SARS-CoV-2 Nsp1 affinity purification from human cells compared with control pull-downs

Nsp1 is the first protein made by SARS-CoV-2. It shuts down host translation by inserting its C-terminal helices into the mRNA entry channel of the 40S ribosomal subunit and promoting degradation of host mRNA, and its N-terminal domain and linker are thought to help it do this selectively. Here Nsp1 was affinity-purified from cultured human cells, and the proteins that co-purified with it were compared with those recovered in control pull-downs.

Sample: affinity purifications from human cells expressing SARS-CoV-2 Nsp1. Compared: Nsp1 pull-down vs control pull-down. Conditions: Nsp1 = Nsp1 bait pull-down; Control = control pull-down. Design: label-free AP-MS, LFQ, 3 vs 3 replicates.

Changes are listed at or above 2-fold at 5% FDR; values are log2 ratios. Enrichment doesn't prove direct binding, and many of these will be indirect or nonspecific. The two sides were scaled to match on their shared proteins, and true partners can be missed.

Of 409 proteins compared, 147 were enriched.

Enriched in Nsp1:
EIF2S2 [P20042]: +11.2; EIF3C/EIF3CL [Q99613]: +10.9; EIF2S1 [P05198]: +10.7; EIF1AX/EIF1AY [P47813]: +10.5; PRRC2C [Q9Y520]: +10.4; EIF3L [Q9Y262]: +10.2; EIF3A [Q14152]: +9.8; EIF3M [Q7L2H7]: +9.7; EIF3B [P55884]: +9.1; EIF3D [O15371]: +9.0; EIF1B [O60739]: +8.9; ETF1 [P62495]: +8.8; RPS15 [P62841]: +8.6; ABCE1 [P61221]: +8.2; NCL [P19338]: +8.2; EIF2S3/EIF2S3B [P41091]: +7.9; ILF3 [Q12906]: +7.6.
RPS24 [P62847]: +7.3; RPS9 [P46781]: +7.3; EIF3E [P60228]: +7.2; EIF1 [P41567]: +7.1; PRRC2A [P48634]: +6.9; PYCR1 [P32322]: +6.8; RPS25 [P62851]: +6.5; RPS2 [P15880]: +6.5; EIF3K [Q9UBQ5]: +6.4; EIF3G [O75821]: +6.3; EIF3H [O15372]: +6.2; RPL27A [P46776]: +6.2; RPS3A [P61247]: +6.1; RPS11 [P62280]: +6.0; RPS4X [P62701]: +5.9; RPS8 [P62241]: +5.8; EIF3F [O00303]: +5.8.
EIF3I [Q13347]: +5.8; FAU [P62861]: +5.7; RPS18 [P62269]: +5.4; PYCR2 [Q96C36]: +5.3; RPS23 [P62266]: +5.3; RPS7 [P62081]: +5.1; HNRNPU [Q00839]: +5.0; RPL28 [P46779]: +4.9; RPL36 [Q9Y3U8]: +4.8; EIF3J [O75822]: +4.8; RPS19 [P39019]: +4.8; FARSB [Q9NSD9]: +4.8; RPS17 [P08708]: +4.8; RPL10 [P27635]: +4.7; RPL29 [P47914]: +4.7; TSR1 [Q2NL82]: +4.7; RPS13 [P62277]: +4.6.
RPS20 [P60866]: +4.6; RPS10 [P46783]: +4.5; RPL34 [P49207]: +4.5; RPS16 [P62249]: +4.5; ZC3HAV1 [Q7Z2W4]: +4.5; GTF2I [P78347]: +4.5; RACK1 [P63244]: +4.5; RPL32 [P62910]: +4.4; RPS6 [P62753]: +4.4; RPS12 [P25398]: +4.4; RPS3 [P23396]: +4.2; EIF4B [P23588]: +4.2; RPS15A [P62244]: +4.2; RPS14 [P62263]: +4.1; RPSA [P08865]: +4.0; RPL6 [Q02878]: +3.8; RPS27L [Q71UM5]: +3.8.
ILF2 [Q12905]: +3.7; DHX9 [Q08211]: +3.7; RPL4 [P36578]: +3.7; RPS5 [P46782]: +3.7; PRPF19 [Q9UMS4]: +3.6; EIF4A1 [P60842]: +3.6; RPL21 [P46778]: +3.5; RPL8 [P62917]: +3.4; SERBP1 [Q8NC51]: +3.4; RPL22 [P35268]: +3.3; RPL19 [P84098]: +3.3; RPL14 [P50914]: +3.3; RPL18A [Q02543]: +3.3; RPL15 [P61313]: +3.3; RPL13 [P26373]: +3.2; RPL13A/RPL13AP3 [P40429]: +3.2; RPL24 [P83731]: +3.1.
RPL18 [Q07020]: +3.1; RPL17 [P18621]: +3.0; CCDC124 [Q96CT7]: +3.0; GLUD1/GLUD2 [P00367]: +3.0; RPL26 [P61254]: +2.9; RPL10A [P62906]: +2.8; MTHFD1 [P11586]: +2.8; RPLP1 [P05386]: +2.7; RPL27 [P61353]: +2.7; PA2G4 [Q9UQ80]: +2.6; RPL7 [P18124]: +2.6; SSB [P05455]: +2.5; RPL31 [P62899]: +2.5; RPLP0/RPLP0P6 [P05388]: +2.5; RPL30 [P62888]: +2.4; GNL3 [Q9BVP2]: +2.4; RPL7A [P62424]: +2.4.
NPM1 [P06748]: +2.3; DIMT1 [Q9UNQ2]: +2.3; RPL23 [P62829]: +2.3; RPS28 [P62857]: +2.3; RPL23A [P62750]: +2.2; RPL5 [P46777]: +2.2; RPL12 [P30050]: +2.2; RTCB [Q9Y3I0]: +2.2; RPS27A/UBA52/UBB/… [P62979]: +2.1; RPL3 [P39023]: +2.1; STAU1 [O95793]: +2.1; RPL9 [P32969]: +2.1; U2AF2 [P26368]: +1.9; CSNK2A1/CSNK2A3 [P68400]: +1.9.

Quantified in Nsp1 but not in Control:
ANP32B [Q92688]: 3/3 replicates; DDX60 [Q8IY21]: 3/3 replicates; EIF2D [P41214]: 3/3 replicates; BTF3 [P20290]: 3/3 replicates; BZW2 [Q9Y6E2]: 3/3 replicates; GPBP1 [Q86WP2]: 3/3 replicates; USP16 [Q9Y5T5]: 3/3 replicates; SMG6 [Q86US8]: 3/3 replicates; EIF4E2 [O60573]: 3/3 replicates; ZNF598 [Q86UK7]: 3/3 replicates; RBM28 [Q9NW13]: 3/3 replicates; IFRD2 [Q12894]: 3/3 replicates.
ERI1 [Q8IV48]: 3/3 replicates; GRWD1 [Q9BQ67]: 3/3 replicates; SBDS [Q9Y3A5]: 3/3 replicates; LRRC47 [Q8N1G4]: 3/3 replicates; CHLSN [Q9BRJ6]: 3/3 replicates; HABP4 [Q5JVS0]: 3/3 replicates; MMTAG2 [Q9BU76]: 3/3 replicates; MAP7 [Q14244]: 3/3 replicates; PHF6 [Q8IWS0]: 3/3 replicates; RSBN1L [Q6PCB5]: 3/3 replicates; CCNK [O75909]: 3/3 replicates; EXOSC3 [Q9NQT5]: 3/3 replicates.
PARP2 [Q9UGN5]: 3/3 replicates; NPM3 [O75607]: 3/3 replicates; NIFK [Q9BYG3]: 3/3 replicates; RBM4 [Q9BWF3]: 3/3 replicates; PRPF3 [O43395]: 3/3 replicates; ANP32E [Q9BTT0]: 3/3 replicates; EIF4E [P06730]: 3/3 replicates.

The most enriched proteins are subunits of eIF3 and eIF2, together with eIF1, eIF1A, ABCE1 and small ribosomal subunit proteins, which together make up the 43S preinitiation complex. Large-subunit proteins such as RPL34, RPL6 and RPL14 are enriched far less than most small-subunit proteins, which fits preferential binding to initiating small subunits rather than to complete 80S ribosomes. Because whole ribosomal complexes co-purify with the bait, many of these proteins are likely indirect partners.